== Trypanosoma brucei delta-1-pyrroline-5-carboxylate dehydrogenase, putative (Tb927.10.3210) [Tb927.10.3210:mRNA-p1] ==

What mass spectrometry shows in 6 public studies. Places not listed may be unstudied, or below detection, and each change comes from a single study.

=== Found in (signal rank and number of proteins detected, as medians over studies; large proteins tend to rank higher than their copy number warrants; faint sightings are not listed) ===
* cultured cells; rank 94 of 3700 (4 studies, 27 to 260)
* bloodstream form; rank 120 of 3900 (1 study)

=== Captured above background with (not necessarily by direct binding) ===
* anti-GFP pull-downs from procyclic-form Trypanosoma brucei brucei cells; eYFP-MVP1 pull-down vs untagged parental control, Triton X-100 high salt: 2.6× (n=3)
* anti-GFP pull-downs from procyclic-form Trypanosoma brucei brucei cells; eYFP-MVP1 pull-down vs untagged parental control, Triton X-100 low salt: 12× (n=3)